## LOC100796947 folate gamma-glutamyl hydrolase, Glycine max

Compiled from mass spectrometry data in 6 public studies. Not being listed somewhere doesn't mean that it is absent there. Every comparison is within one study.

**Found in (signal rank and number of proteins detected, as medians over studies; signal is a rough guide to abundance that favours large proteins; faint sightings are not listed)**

root [no. 780 of 5500 (1 study)]
leaf [no. 750 of 4500 (2 studies, 630 to 870)]
alternative protein food [no. 1300 of 4300 (1 study)]
seed [no. 1400 of 3500 (1 study)]
radicle [no. 2000 of 3100 (1 study)]